## Trypanosoma cruzi Tc00.1047053509911.74 Uncharacterized protein

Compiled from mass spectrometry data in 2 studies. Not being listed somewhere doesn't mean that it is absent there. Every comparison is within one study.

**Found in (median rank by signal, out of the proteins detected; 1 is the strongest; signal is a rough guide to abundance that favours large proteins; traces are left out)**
trypomastigotes  rank 800 of 3400 (1 study)
epimastigotes  rank 1300 of 7500 (1 study)
amastigotes  rank 1300 of 4700 (1 study)
cultured cells  rank 920 of 1900 (1 study)